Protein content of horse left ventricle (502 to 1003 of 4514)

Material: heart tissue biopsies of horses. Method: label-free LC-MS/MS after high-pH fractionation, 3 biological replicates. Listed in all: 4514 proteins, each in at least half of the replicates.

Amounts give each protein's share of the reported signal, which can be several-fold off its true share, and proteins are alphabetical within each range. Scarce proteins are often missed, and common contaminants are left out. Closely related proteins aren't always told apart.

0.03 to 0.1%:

| symbol | description |
| --- | --- |
| "SEPT2" | septin 2 |
| ACTA1 | Uncharacterized protein |
| ALDH9A1 | aldehyde dehydrogenase 9 family, member A1 |
| ATP5S | ATP synthase, H+ transporting, mitochondrial Fo complex, subunit s (factor B) |
| BCAP31 | B-cell receptor-associated protein 31 |
| BCL2L13 | BCL2-like 13 (apoptosis facilitator) |
| CFB | Uncharacterized protein |
| COQ10A | coenzyme Q10 homolog A (S. cerevisiae) |
| COQ3 | coenzyme Q3 methyltransferase |
| EHD3 | EH-domain containing 3 |
| ENSECAG00000000594 | Uncharacterized protein |
| ENSECAG00000020551 | Adenosylhomocysteinase |
| EPB41L2 | erythrocyte membrane protein band 4.1-like 2 |
| EPRS | glutamyl-prolyl-tRNA synthetase |
| HAGH | hydroxyacylglutathione hydrolase |
| ITIH2 | inter-alpha-trypsin inhibitor heavy chain 2 |
| JPH1 | junctophilin 1 |
| KIF5B | kinesin family member 5B |
| MUT | methylmalonyl CoA mutase |
| NDUFAB1 | NADH dehydrogenase (ubiquinone) 1, alpha/beta subcomplex, 1, 8kDa |
| NDUFB1 | NADH dehydrogenase (ubiquinone) 1 beta subcomplex, 1, 7kDa |
| PIP5K1B | phosphatidylinositol-4-phosphate 5-kinase, type I, beta |
| PPP1R12B | protein phosphatase 1, regulatory subunit 12B |
| PSMC2 | proteasome (prosome, macropain) 26S subunit, ATPase, 2 |
| PSMC4 | proteasome (prosome, macropain) 26S subunit, ATPase, 4 |
| PSMD2 | proteasome (prosome, macropain) 26S subunit, non-ATPase, 2 |
| RAB1A | RAB1A, member RAS oncogene family |
| RAP1A | Uncharacterized protein |
| RPS2 | ribosomal protein S2 |
| SCCPDH | saccharopine dehydrogenase (putative) |
| SLC25A13 | solute carrier family 25 (aspartate/glutamate carrier), member 13 |
| SMPX | small muscle protein, X-linked |
| SMTN | smoothelin |
| SMYD1 | SET and MYND domain containing 1 |
| SNTA1 | syntrophin, alpha 1 |
| SORBS1 | sorbin and SH3 domain containing 1 |
| TAGLN2 | transgelin 2 |
| TALDO1 | transaldolase 1 |
| TGFBI | transforming growth factor, beta-induced, 68kDa |
| TXLNG | taxilin gamma |
| UTRN | utrophin |
| YWHAH | tyrosine 3-monooxygenase/tryptophan 5-monooxygenase activation protein, eta |

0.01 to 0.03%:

| gene | protein name |
| --- | --- |
| "SEPT11" | septin 11 |
| "SEPT8" | septin 8 |
| AASS | aminoadipate-semialdehyde synthase |
| ABCB8 | ATP-binding cassette, sub-family B (MDR/TAP), member 8 |
| ABHD10 | abhydrolase domain containing 10 |
| ABHD11 | abhydrolase domain containing 11 |
| ACACB | acetyl-CoA carboxylase beta |
| ACAD8 | acyl-CoA dehydrogenase family, member 8 |
| ACOT11 | acyl-CoA thioesterase 11 |
| ACOT6 | acyl-CoA thioesterase 6 |
| ACOT9 | acyl-CoA thioesterase 9 |
| ACP1 | acid phosphatase 1, soluble |
| ACSS3 | acyl-CoA synthetase short-chain family member 3 |
| ACTG1 | Uncharacterized protein |
| ACTN1 | actinin, alpha 1 |
| ACTN4 | actinin, alpha 4 |
| ACTR1A | Alpha-centractin-like protein |
| ACYP2 | Acylphosphatase-2 |
| ADHFE1 | alcohol dehydrogenase, iron containing, 1 |
| ADSL | Uncharacterized protein |
| AFM | afamin |
| AGK | acylglycerol kinase |
| AGPS | alkylglycerone phosphate synthase |
| AGT | angiotensinogen (serpin peptidase inhibitor, clade A, member 8) |
| AHNAK | Uncharacterized protein |
| AIMP1 | aminoacyl tRNA synthetase complex-interacting multifunctional protein 1 |
| AK4 | adenylate kinase 4 |
| AKAP13 | A kinase (PRKA) anchor protein 13 |
| ALAD | aminolevulinate dehydratase |
| ALCAM | activated leukocyte cell adhesion molecule |
| ALDH1A3 | aldehyde dehydrogenase 1 family, member A3 |
| ALDH1L1 | aldehyde dehydrogenase 1 family, member L1 |
| ALDH5A1 | aldehyde dehydrogenase 5 family, member A1 |
| AMT | aminomethyltransferase |
| ANK1 | ankyrin 1, erythrocytic |
| ANK2 | ankyrin 2, neuronal |
| ANKRD1 | ankyrin repeat domain 1 (cardiac muscle) |
| ANKRD2 | ankyrin repeat domain 2 (stretch responsive muscle) |
| ANXA11 | annexin A11 |
| ANXA4 | annexin A4 |
| APEH | acylaminoacyl-peptide hydrolase |
| APOA4 | apolipoprotein A-IV |
| APOB | apolipoprotein B |
| APOH | apolipoprotein H (beta-2-glycoprotein I) |
| APPL1 | adaptor protein, phosphotyrosine interaction, PH domain and leucine zipper containing 1 |
| APRT | adenine phosphoribosyltransferase |
| ARF3 | ADP-ribosylation factor 3 |
| ARHGDIB | Rho GDP-dissociation inhibitor 2-like protein |
| ARL6IP5 | PRA1 family protein 3-like protein |
| ART3 | ADP-ribosyltransferase 3 |
| ATAD1 | ATPase family, AAA domain containing 1 |
| ATP2A1 | Uncharacterized protein |
| ATP5I | ATP synthase, H+ transporting, mitochondrial Fo complex, subunit E |
| ATP5J2 | ATP synthase, H+ transporting, mitochondrial Fo complex, subunit F2 |
| AUH | AU RNA binding protein/enoyl-CoA hydratase |
| B2M | Equus caballus beta-2-microglobulin (B2M), mRNA. |
| BAG3 | BCL2-associated athanogene 3 |
| BBOX1 | butyrobetaine (gamma), 2-oxoglutarate dioxygenase (gamma-butyrobetaine hydroxylase) 1 |
| BCAM | basal cell adhesion molecule (Lutheran blood group) |
| BCAT2 | branched chain amino-acid transaminase 2, mitochondrial |
| BCKDHA | Uncharacterized protein |
| BVES | popeye domain containing 3 |
| BZW2 | basic leucine zipper and W2 domains 2 |
| C19orf70 | chromosome 19 open reading frame 70 |
| C1orf123 | chromosome 1 open reading frame 123 |
| C20orf27 | chromosome 20 open reading frame 27 |
| C4A | Uncharacterized protein |
| CACNA2D1 | calcium channel, voltage-dependent, alpha 2/delta subunit 1 |
| CALD1 | caldesmon 1 |
| CALU | calumenin |
| CAMK2B | calcium/calmodulin-dependent protein kinase II beta |
| CAMK2G | calcium/calmodulin-dependent protein kinase II gamma |
| CAND2 | cullin-associated and neddylation-dissociated 2 (putative) |
| CAP1 | CAP, adenylate cyclase-associated protein 1 (yeast) |
| CAP2 | CAP, adenylate cyclase-associated protein, 2 (yeast) |
| CAPN1 | calpain 1, (mu/I) large subunit |
| CAPNS1 | calpain, small subunit 1 |
| CD36 | CD36 molecule (thrombospondin receptor) |
| CDC37 | cell division cycle 37 |
| CDC42 | cell division cycle 42 |
| CHCHD2 | Uncharacterized protein |
| CKAP4 | cytoskeleton-associated protein 4 |
| CLIC5 | chloride intracellular channel 5 |
| CLPP | caseinolytic mitochondrial matrix peptidase proteolytic subunit |
| CLTB | clathrin, light chain B |
| CLU | Equus caballus clusterin (CLU), mRNA. |
| CMBL | carboxymethylenebutenolidase homolog (Pseudomonas) |
| CNP | 2,3-cyclic nucleotide 3 phosphodiesterase |
| COA3 | cytochrome c oxidase assembly factor 3 |
| COBL | cordon-bleu WH2 repeat protein |
| COL6A6 | collagen, type VI, alpha 6 |
| COPA | coatomer protein complex, subunit alpha |
| COPS2 | COP9 signalosome subunit 2 |
| COPS3 | COP9 signalosome complex subunit 3-like protein |
| COPS4 | COP9 signalosome subunit 4 |
| COPS5 | COP9 signalosome subunit 5 |
| COQ10B | coenzyme Q10 homolog B (S. cerevisiae) |
| COQ7 | coenzyme Q7 homolog, ubiquinone (yeast) |
| COX7A1 | cytochrome c oxidase subunit VIIa polypeptide 1 (muscle) |
| COX7A2 | cytochrome c oxidase subunit VIIa polypeptide 2 (liver) |
| COX7A2L | cytochrome c oxidase subunit VIIa polypeptide 2 like |
| CPNE3 | copine III |
| CSE1L | CSE1 chromosome segregation 1-like (yeast) |
| CSNK2A1 | Uncharacterized protein |
| CSRP1 | cysteine and glycine-rich protein 1 |
| CTH | cystathionine gamma-lyase |
| CTNNA1 | catenin (cadherin-associated protein), alpha 1, 102kDa |
| CUTA | cutA divalent cation tolerance homolog (E. coli) |
| CYB5A | cytochrome b5 |
| DARS | Uncharacterized protein |
| DCTN1 | dynactin 1 |
| DCTN2 | dynactin 2 (p50) |
| DDAH2 | dimethylarginine dimethylaminohydrolase 2 |
| DDX1 | DEAD (Asp-Glu-Ala-Asp) box helicase 1 |
| DHRS4 | Uncharacterized protein |
| DHRS7B | dehydrogenase/reductase (SDR family) member 7B |
| DHRS7C | dehydrogenase/reductase (SDR family) member 7C |
| DNAJA2 | DnaJ (Hsp40) homolog, subfamily A, member 2 |
| DNAJC11 | DnaJ (Hsp40) homolog, subfamily C, member 11 |
| DNM2 | dynamin 2 |
| DTNA | dystrobrevin, alpha |
| DUSP3 | dual specificity phosphatase 3 |
| DYNC1I2 | dynein, cytoplasmic 1, intermediate chain 2 |
| DYNC1LI1 | dynein, cytoplasmic 1, light intermediate chain 1 |
| EEA1 | early endosome antigen 1 |
| EEF1B2 | eukaryotic translation elongation factor 1 beta 2 |
| EIF1 | eukaryotic translation initiation factor 1 |
| EIF3A | eukaryotic translation initiation factor 3, subunit A |
| EIF4A2 | eukaryotic translation initiation factor 4A2 |
| EIF4G1 | Equus caballus eukaryotic translation initiation factor 4 gamma, 1 (EIF4G1), mRNA. |
| EIF4H | eukaryotic translation initiation factor 4H |
| ELOC | transcription elongation factor B (SIII), polypeptide 1 (15kDa, elongin C) |
| EMC1 | ER membrane protein complex subunit 1 |
| ENSECAG00000000144 | Uncharacterized protein |
| ENSECAG00000000537 | Uncharacterized protein |
| ENSECAG00000005078 | Uncharacterized protein |
| ENSECAG00000005220 | Uncharacterized protein |
| ENSECAG00000007886 | Histone H4 |
| ENSECAG00000008404 | Uncharacterized protein |
| ENSECAG00000008739 | Amine oxidase |
| ENSECAG00000008928 | Uncharacterized protein |
| ENSECAG00000010552 | paralemmin 2 |
| ENSECAG00000010622 | Uncharacterized protein |
| ENSECAG00000010661 | ribosomal protein L21 |
| ENSECAG00000011023 | Uncharacterized protein |
| ENSECAG00000014552 | Uncharacterized protein |
| ENSECAG00000018242 | Uncharacterized protein |
| ENSECAG00000019269 | Uncharacterized protein |
| ENSECAG00000019352 | Uncharacterized protein |
| ENSECAG00000020597 | Proteasome subunit alpha type |
| ENSECAG00000021359 | Reticulon |
| ENSECAG00000022097 | Uncharacterized protein |
| ENSECAG00000022389 | poly(rC) binding protein 2 |
| ENSECAG00000022694 | Uncharacterized protein |
| ENSECAG00000023592 | Y box binding protein 1 |
| ENSECAG00000024361 | Sulfurtransferase |
| ENSECAG00000025080 | Ribosomal protein L19 |
| EPHX2 | epoxide hydrolase 2, cytoplasmic |
| ERLIN2 | ER lipid raft associated 2 |
| EXOG | endo/exonuclease (5-3), endonuclease G-like |
| EZR | ezrin |
| F2 | coagulation factor II (thrombin) |
| F9 | coagulation factor IX |
| FAHD1 | fumarylacetoacetate hydrolase domain containing 1 |
| FAM129A | family with sequence similarity 129, member A |
| FAM213A | family with sequence similarity 213, member A |
| FARSA | phenylalanyl-tRNA synthetase, alpha subunit |
| FARSB | phenylalanyl-tRNA synthetase, beta subunit |
| FECH | ferrochelatase |
| FGF1 | fibroblast growth factor 1 (acidic) |
| FIS1 | fission 1 (mitochondrial outer membrane) homolog (S. cerevisiae) |
| FKBP2 | FK506 binding protein 2, 13kDa |
| FKBP3 | Peptidyl-prolyl cis-trans isomerase |
| FLNB | filamin B, beta |
| FLOT1 | flotillin 1 |
| FLOT2 | flotillin 2 |
| FN3K | fructosamine 3 kinase |
| GANAB | glucosidase, alpha |
| GARS | glycyl-tRNA synthetase |
| GC | group-specific component (vitamin D binding protein) |
| GCDH | glutaryl-CoA dehydrogenase |
| GFM1 | G elongation factor, mitochondrial 1 |
| GLRX3 | glutaredoxin 3 |
| GLRX5 | glutaredoxin 5 |
| GMPS | guanine monphosphate synthase |
| GNAS | Uncharacterized protein |
| GNB1 | guanine nucleotide binding protein (G protein), beta polypeptide 1 |
| GPT2 | glutamic pyruvate transaminase (alanine aminotransferase) 2 |
| GPX1 | Equus caballus glutathione peroxidase 1 (GPX1), mRNA. |
| GRHPR | glyoxylate reductase/hydroxypyruvate reductase |
| GRPEL1 | GrpE-like 1, mitochondrial (E. coli) |
| GRTP1 | growth hormone regulated TBC protein 1 |
| GSN | gelsolin |
| GSTK1 | glutathione S-transferase kappa 1 |
| GSTO1 | glutathione S-transferase omega 1 |
| GSTZ1 | glutathione S-transferase zeta 1 |
| HIST1H2BI | histone cluster 1, H2be |
| HIST2H2AA4 | Histone H2A |
| HMGCL | 3-hydroxymethyl-3-methylglutaryl-CoA lyase |
| HMOX2 | heme oxygenase (decycling) 2 |
| HNRNPA1 | Equus caballus heterogeneous nuclear ribonucleoprotein A1 (HNRNPA1), mRNA. |
| HNRNPA3 | heterogeneous nuclear ribonucleoprotein A3 |
| HNRNPD | heterogeneous nuclear ribonucleoprotein D (AU-rich element RNA binding protein 1, 37kDa) |
| HNRNPL | Uncharacterized protein |
| HNRNPR | heterogeneous nuclear ribonucleoprotein R |
| HNRNPU | heterogeneous nuclear ribonucleoprotein U (scaffold attachment factor A) |
| HP1BP3 | heterochromatin protein 1, binding protein 3 |
| HPRT1 | hypoxanthine phosphoribosyltransferase 1 |
| HPX | hemopexin |
| HSPB3 | heat shock 27kDa protein 3 |
| HUWE1 | HECT, UBA and WWE domain containing 1, E3 ubiquitin protein ligase |
| HYOU1 | hypoxia up-regulated 1 |
| IDH1 | isocitrate dehydrogenase 1 (NADP+), soluble |
| ILVBL | ilvB (bacterial acetolactate synthase)-like |
| IMPA1 | inositol(myo)-1(or 4)-monophosphatase 1 |
| IMPDH2 | IMP (inosine 5-monophosphate) dehydrogenase 2 |
| ISOC1 | isochorismatase domain containing 1 |
| ITIH4 | inter-alpha-trypsin inhibitor heavy chain family, member 4 |
| JPH2 | junctophilin 2 |
| JUP | junction plakoglobin |
| KARS | lysyl-tRNA synthetase |
| KNG1 | kininogen 1 |
| KPNB1 | karyopherin (importin) beta 1 |
| KYAT1 | cysteine conjugate-beta lyase, cytoplasmic |
| L2HGDH | L-2-hydroxyglutarate dehydrogenase |
| LAMA4 | laminin, alpha 4 |
| LMCD1 | LIM and cysteine-rich domains 1 |
| LRPAP1 | low density lipoprotein receptor-related protein associated protein 1 |
| LRRC47 | leucine rich repeat containing 47 |
| LTA4H | leukotriene A4 hydrolase |
| MACF1 | microtubule-actin crosslinking factor 1 |
| MAP1B | microtubule-associated protein 1B |
| MAPRE1 | Microtubule-associated protein RP/EB famil member 1-like protein |
| MAPRE2 | microtubule-associated protein, RP/EB family, member 2 |
| MAPT | microtubule-associated protein tau |
| MATR3 | Equus caballus matrin 3 (MATR3), mRNA. |
| MCAT | malonyl CoA:ACP acyltransferase (mitochondrial) |
| MCCC1 | methylcrotonoyl-CoA carboxylase 1 (alpha) |
| MCCC2 | methylcrotonoyl-CoA carboxylase 2 (beta) |
| ME2 | Malic enzyme |
| MECR | mitochondrial trans-2-enoyl-CoA reductase |
| MINOS1 | mitochondrial inner membrane organizing system 1 |
| MPC2 | mitochondrial pyruvate carrier 2 |
| MPI | mannose phosphate isomerase |
| MRPL12 | mitochondrial ribosomal protein L12 |
| MT-ATP8 | ATP synthase F(0) complex subunit 8 |
| MT-ND4 | NADH-ubiquinone oxidoreductase chain 4 |
| MT-ND5 | NADH-ubiquinone oxidoreductase chain 5 |
| MTCH2 | mitochondrial carrier 2 |
| MTRF1 | mitochondrial translational release factor 1 |
| MTX2 | metaxin 2 |
| MYH11 | myosin, heavy chain 11, smooth muscle |
| MYH8 | myosin, heavy chain 8, skeletal muscle, perinatal |
| MYL4 | myosin, light chain 4, alkali |
| MYLK3 | myosin light chain kinase 3 |
| MYO18A | myosin XVIIIA |
| MYOM3 | Uncharacterized protein |
| MYOZ2 | myozenin 2 |
| MYPN | myopalladin |
| NAA50 | N(alpha)-acetyltransferase 50, NatE catalytic subunit |
| NADK2 | NAD kinase 2, mitochondrial |
| NAMPT | nicotinamide phosphoribosyltransferase |
| NAP1L4 | nucleosome assembly protein 1-like 4 |
| NAXD | carbohydrate kinase domain containing |
| NCL | nucleolin |
| NDUFAF4 | NADH dehydrogenase (ubiquinone) complex I, assembly factor 4 |
| NDUFB11 | NADH dehydrogenase (ubiquinone) 1 beta subcomplex, 11, 17.3kDa |
| NDUFB2 | NADH dehydrogenase (ubiquinone) 1 beta subcomplex, 2, 8kDa |
| NDUFC1 | NADH dehydrogenase (ubiquinone) 1, subcomplex unknown, 1, 6kDa |
| NDUFV3 | NADH dehydrogenase (ubiquinone) flavoprotein 3, 10kDa |
| NFS1 | NFS1 cysteine desulfurase |
| NHLRC2 | NHL repeat containing 2 |
| NIT2 | nitrilase family, member 2 |
| NLRX1 | NLR family member X1 |
| NMNAT3 | nicotinamide nucleotide adenylyltransferase 3 |
| NPM1 | nucleophosmin (nucleolar phosphoprotein B23, numatrin) |
| NQO1 | NAD(P)H dehydrogenase, quinone 1 |
| NRAP | nebulin-related anchoring protein |
| NT5E | 5-nucleotidase, ecto (CD73) |
| NUDT2 | nudix (nucleoside diphosphate linked moiety X)-type motif 2 |
| NUDT9 | nudix (nucleoside diphosphate linked moiety X)-type motif 9 |
| NUMA1 | nuclear mitotic apparatus protein 1 |
| NUTF2 | nuclear transport factor 2 |
| OPLAH | 5-oxoprolinase (ATP-hydrolysing) |
| OXSM | 3-oxoacyl-ACP synthase, mitochondrial |
| OXSR1 | oxidative stress responsive 1 |
| PA2G4 | Uncharacterized protein |
| PAFAH1B1 | platelet-activating factor acetylhydrolase 1b, regulatory subunit 1 (45kDa) |
| PAICS | phosphoribosylaminoimidazole carboxylase, phosphoribosylaminoimidazole succinocarboxamide synthetase |
| PALMD | palmdelphin |
| PARVB | parvin, beta |
| PCBP1 | Equus caballus poly(rC) binding protein 1 (PCBP1), mRNA. |
| PCP4L1 | Purkinje cell protein 4 like 1 |
| PCYT2 | phosphate cytidylyltransferase 2, ethanolamine |
| PDCD5 | programmed cell death 5 |
| PDE3A | Equus caballus phosphodiesterase 3A, cGMP-inhibited (PDE3A), mRNA. |
| PDIA6 | protein disulfide isomerase family A, member 6 |
| PDK3 | pyruvate dehydrogenase kinase, isozyme 3 |
| PDPR | pyruvate dehydrogenase phosphatase regulatory subunit |
| PFN2 | profilin 2 |
| PGAM4 | phosphoglycerate mutase family member 4 |
| PGD | phosphogluconate dehydrogenase |
| PGLS | 6-phosphogluconolactonase |
| PGM2 | phosphoglucomutase 2 |
| PHKA1 | phosphorylase kinase, alpha 1 (muscle) |
| PHOSPHO1 | phosphatase, orphan 1 |
| PLG | Plasminogen Plasmin heavy chain A Plasmin light chain B |
| PLIN3 | perilipin 3 |
| PLPBP | proline synthetase co-transcribed homolog (bacterial) |
| PLXNB2 | plexin B2 |
| PMPCA | peptidase (mitochondrial processing) alpha |
| PMPCB | peptidase (mitochondrial processing) beta |
| PNPT1 | polyribonucleotide nucleotidyltransferase 1 |
| POSTN | periostin, osteoblast specific factor |
| PPA1 | pyrophosphatase (inorganic) 1 |
| PPIB | Equus caballus peptidylprolyl isomerase B (cyclophilin B) (PPIB), mRNA. |
| PPM1F | protein phosphatase, Mg2+/Mn2+ dependent, 1F |
| PPP1CB | protein phosphatase 1, catalytic subunit, beta isozyme |
| PPP1R7 | protein phosphatase 1, regulatory subunit 7 |
| PPP2CB | Serine/threonine-protein phosphatase |
| PPP2R2A | protein phosphatase 2, regulatory subunit B, alpha |
| PRELP | proline/arginine-rich end leucine-rich repeat protein |
| PREP | prolyl endopeptidase |
| PRKAA2 | Equus caballus protein kinase, AMP-activated, alpha 2 catalytic subunit (PRKAA2), mRNA. |
| PRKAB2 | Equus caballus protein kinase, AMP-activated, beta 2 non-catalytic subunit (PRKAB2), mRNA. |
| PSMA3 | proteasome (prosome, macropain) subunit, alpha type, 3 |
| PSMA4 | proteasome (prosome, macropain) subunit, alpha type, 4 |
| PSMA5 | proteasome (prosome, macropain) subunit, alpha type, 5 |
| PSMA6 | proteasome (prosome, macropain) subunit, alpha type, 6 |
| PSMA7 | proteasome (prosome, macropain) subunit, alpha type, 7 |
| PSMB1 | proteasome (prosome, macropain) subunit, beta type, 1 |
| PSMB2 | proteasome (prosome, macropain) subunit, beta type, 2 |
| PSMB4 | proteasome (prosome, macropain) subunit, beta type, 4 |
| PSMB5 | proteasome (prosome, macropain) subunit, beta type, 5 |
| PSMC1 | proteasome (prosome, macropain) 26S subunit, ATPase, 1 |
| PSMC5 | 26S protease regulatory subunit 8-like protein |
| PSMD1 | proteasome (prosome, macropain) 26S subunit, non-ATPase, 1 |
| PSMD11 | proteasome (prosome, macropain) 26S subunit, non-ATPase, 11 |
| PSMD4 | phosphatidylinositol-4-phosphate 5-kinase, type I, alpha |
| PSMD7 | proteasome (prosome, macropain) 26S subunit, non-ATPase, 7 |
| PTGES3L-AARSD1 | PTGES3L-AARSD1 readthrough |
| PTPN11 | protein tyrosine phosphatase, non-receptor type 11 |
| PYGL | Equus caballus phosphorylase, glycogen, liver (PYGL), mRNA. |
| QDPR | quinoid dihydropteridine reductase |
| RAB10 | RAB10, member RAS oncogene family |
| RAB11B | RAB11B, member RAS oncogene family |
| RAB2A | Uncharacterized protein |
| RAC1 | ras-related C3 botulinum toxin substrate 1 (rho family, small GTP binding protein Rac1) |
| RAD23B | RAD23 homolog B (S. cerevisiae) |
| RAN | RAN, member RAS oncogene family |
| RARS | arginyl-tRNA synthetase |
| RDX | radixin |
| RHOA | ras homolog family member C |
| RPL10 | ribosomal protein L10 |
| RPL10A | ribosomal protein L10a |
| RPL11 | ribosomal protein L11 |
| RPL13 | ribosomal protein L13 |
| RPL13A | ribosomal protein L13a |
| RPL14 | ribosomal protein L14 |
| RPL17 | ribosomal protein L17 |
| RPL18 | Equus caballus ribosomal protein L18 (RPL18), mRNA. |
| RPL26 | ribosomal protein L26 |
| RPL27 | ribosomal protein L27 |
| RPL28 | ribosomal protein L28 |
| RPL31 | ribosomal protein L31 |
| RPL32 | Uncharacterized protein |
| RPL35 | ribosomal protein L35 |
| RPL35A | ribosomal protein L35a |
| RPL3L | ribosomal protein L3-like |
| RPL5 | Equus caballus ribosomal protein L5 (RPL5), mRNA. |
| RPL7A | Uncharacterized protein |
| RPL8 | ribosomal protein L8 |
| RPL9 | 60S ribosomal protein L9-like protein |
| RPLP0 | Equus caballus ribosomal protein, large, P0 (RPLP0), mRNA. |
| RPLP1 | Uncharacterized protein |
| RPLP2 | Equus caballus ribosomal protein, large, P2 (RPLP2), mRNA. |
| RPN1 | ribophorin I |
| RPS11 | ribosomal protein S11 |
| RPS12 | 40S ribosomal protein S12 |
| RPS13 | ribosomal protein S13 |
| RPS14 | ribosomal protein S14 |
| RPS19 | ribosomal protein S19 |
| RPS20 | ribosomal protein S20 |
| RPS25 | ribosomal protein S25 |
| RPS5 | ribosomal protein S5 |
| RPS6 | ribosomal protein S6 |
| RPS7 | ribosomal protein S7 |
| RPS8 | ribosomal protein S8 |
| RTCA | RNA 3-terminal phosphate cyclase |
| RTCB | tRNA-splicing ligase RtcB homolog |
| RTN4IP1 | reticulon 4 interacting protein 1 |
| S100A10 | Equus caballus S100 calcium binding protein A10 (S100A10), mRNA. |
| S100A11 | S100 calcium binding protein A11 |
| SAR1A | secretion associated, Ras related GTPase 1A |
| SBDS | Shwachman-Bodian-Diamond syndrome |
| SDR39U1 | short chain dehydrogenase/reductase family 39U, member 1 |
| SEC23A | Sec23 homolog A (S. cerevisiae) |
| SEPT7L | septin 7 |
| SERBP1 | SERPINE1 mRNA binding protein 1 |
| SERPIND1 | serpin peptidase inhibitor, clade D (heparin cofactor), member 1 |
| SET | Uncharacterized protein |
| SFPQ | splicing factor proline/glutamine-rich |
| SGCA | sarcoglycan, alpha (50kDa dystrophin-associated glycoprotein) |
| SGCB | sarcoglycan, beta (43kDa dystrophin-associated glycoprotein) |
| SGCG | sarcoglycan, gamma (35kDa dystrophin-associated glycoprotein) |
| SH3BGR | SH3 domain binding glutamate-rich protein |
| SH3KBP1 | SH3-domain kinase binding protein 1 |
| SLC12A7 | solute carrier family 12 (potassium/chloride transporter), member 7 |
| SLC16A1 | Equus caballus solute carrier family 16, member 1 (monocarboxylic acid transporter 1) (SLC16A1), mRNA. |
| SLC8A1 | Uncharacterized protein |
| SMC3 | Uncharacterized protein |
| SNCA | synuclein, alpha (non A4 component of amyloid precursor) |
| SOD1 | Equus caballus superoxide dismutase 1, soluble (SOD1), mRNA. |
| SORBS2 | sorbin and SH3 domain containing 2 |
| SPG7 | spastic paraplegia 7 (pure and complicated autosomal recessive) |
| Spi2-8 | Uncharacterized protein |
| SPRYD4 | SPRY domain containing 4 |
| SPTA1 | spectrin, alpha, erythrocytic 1 |
| SPTB | spectrin, beta, erythrocytic |
| STBD1 | FAM47E-STBD1 readthrough |
| STRAP | serine/threonine kinase receptor associated protein |
| SWAP70 | SWAP switching B-cell complex 70kDa subunit |
| SYNM | synemin, intermediate filament protein |
| TACC2 | Uncharacterized protein |
| TBCA | tubulin folding cofactor A |
| TECRL | trans-2,3-enoyl-CoA reductase-like |
| TFAM | transcription factor A, mitochondrial |
| TIMM13 | translocase of inner mitochondrial membrane 13 homolog (yeast) |
| TIMM21 | translocase of inner mitochondrial membrane 21 homolog (yeast) |
| TIMM44 | translocase of inner mitochondrial membrane 44 homolog (yeast) |
| TKFC | dihydroxyacetone kinase 2 homolog (S. cerevisiae) |
| TKT | transketolase |
| TMED10 | transmembrane emp24-like trafficking protein 10 (yeast) |
| TMEM143 | transmembrane protein 143 |
| TMOD1 | tropomodulin 1 |
| TMX3 | thioredoxin-related transmembrane protein 3 |
| TMX4 | thioredoxin-related transmembrane protein 4 |
| TNXB | tenascin XB |
| TOMM70 | translocase of outer mitochondrial membrane 70 homolog A (S. cerevisiae) |
| TPR | translocated promoter region, nuclear basket protein |
| TRAP1 | TNF receptor-associated protein 1 |
| TSFM | Ts translation elongation factor, mitochondrial |
| TST | thiosulfate sulfurtransferase (rhodanese) |
| TTC38 | tetratricopeptide repeat domain 38 |
| TUBB2B | tubulin, beta 2B class IIb |
| TXNDC5 | Uncharacterized protein |
| TXNRD2 | thioredoxin reductase 2 |
| UBAC1 | UBA domain containing 1 |
| UBE2L3 | Uncharacterized protein |
| UBE2V1 | ubiquitin-conjugating enzyme E2 variant 1 |
| UCHL1 | Equus caballus ubiquitin carboxyl-terminal esterase L1 (ubiquitin thiolesterase) (UCHL1), mRNA. |
| UGGT1 | UDP-glucose glycoprotein glucosyltransferase 1 |
| UROD | uroporphyrinogen decarboxylase |
| USP14 | ubiquitin specific peptidase 14 (tRNA-guanine transglycosylase) |
| USP5 | ubiquitin specific peptidase 5 (isopeptidase T) |
| VAT1 | vesicle amine transport 1 |
| VLDLR | very low density lipoprotein receptor |
| YARS | tyrosyl-tRNA synthetase |
| YWHAQ | tyrosine 3-monooxygenase/tryptophan 5-monooxygenase activation protein, theta |
| ZADH2 | zinc binding alcohol dehydrogenase domain containing 2 |